## Candida albicans YVC1 Calcium channel YVC1

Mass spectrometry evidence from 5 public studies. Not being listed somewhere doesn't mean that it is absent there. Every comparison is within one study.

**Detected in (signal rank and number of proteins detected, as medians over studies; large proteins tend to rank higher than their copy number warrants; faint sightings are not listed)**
cultured cells: no. 2100 of 3900 (2 studies, 2100 to 2200)
bone marrow-derived macrophages (Mus musculus with Candida albicans): no. 4700 of 9300 (1 study)

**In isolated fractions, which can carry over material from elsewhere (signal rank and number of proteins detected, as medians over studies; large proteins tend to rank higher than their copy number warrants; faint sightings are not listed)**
cultured cells, mitochondria: no. 330 of 2000 (1 study)

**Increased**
Candida albicans SC5314 cells; Lee medium vs YNB minimal medium: 2.8-fold (n=4)